== Pseudomonas aeruginosa PA14_26700 – Putative acyl-CoA dehydrogenase ==

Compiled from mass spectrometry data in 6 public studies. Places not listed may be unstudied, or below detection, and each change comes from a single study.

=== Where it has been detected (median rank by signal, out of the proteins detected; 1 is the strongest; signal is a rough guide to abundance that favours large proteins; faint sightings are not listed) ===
* pellicle biofilm; rank 380 of 1800 (1 study)
* cultured cells; rank 1500 of 2700 (6 studies, 260 to 2700)

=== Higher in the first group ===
* Pseudomonas aeruginosa UCBPP-PA14 cells in MOPS minimal medium | nutrient-replete growth vs 48 h nitrogen starvation | 3.7× (n=4)

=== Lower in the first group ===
* Pseudomonas aeruginosa PA14 cells grown in metal-replete chemically defined medium | 10 µM calprotectin vs untreated | 2× (n=5)